RPS16A (Small ribosomal subunit protein uS9A), Saccharomyces cerevisiae [P0CX51]

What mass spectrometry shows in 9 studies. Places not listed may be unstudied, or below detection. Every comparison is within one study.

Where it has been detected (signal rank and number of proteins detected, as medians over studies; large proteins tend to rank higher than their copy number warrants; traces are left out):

yeast bread (Triticum aestivum with Saccharomyces cerevisiae): no. 350 of 1400 (1 study)

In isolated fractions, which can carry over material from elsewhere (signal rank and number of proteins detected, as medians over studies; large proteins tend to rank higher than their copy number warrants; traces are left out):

cultured cells, crude membranes: no. 59 of 3500 (1 study)
cultured cells, chromatin: no. 140 of 4000 (1 study)
cultured cells, vacuoles: no. 240 of 2000 (1 study)
cultured cells, mitochondria: no. 350 of 3500 (2 studies, 160 to 540)
cultured cells, carbonate-washed membranes: no. 420 of 2900 (1 study)

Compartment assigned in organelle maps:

ribosome: yeast cells

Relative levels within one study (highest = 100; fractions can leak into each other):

fractions of cultured cells: crude membranes 100, whole 63, carbonate-washed membranes 31, ER membranes, Rtn1 immunoisolation 22

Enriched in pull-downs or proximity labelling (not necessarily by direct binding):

Prp43-TAP pull-down vs untagged control pull-down, in TAP pull-downs from Saccharomyces cerevisiae BY4741 cells grown in YPD: 15x (n=4)

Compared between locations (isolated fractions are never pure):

Elo3-isolated ER membranes vs whole cell lysate, in Saccharomyces cerevisiae cells expressing Elo3 bait grown in SCD complete medium: 12x lower (n=3)
Rtn1-isolated ER membranes vs whole cell lysate, in Saccharomyces cerevisiae cells expressing Rtn1 bait grown in SCD complete medium: 6.4x lower (n=3)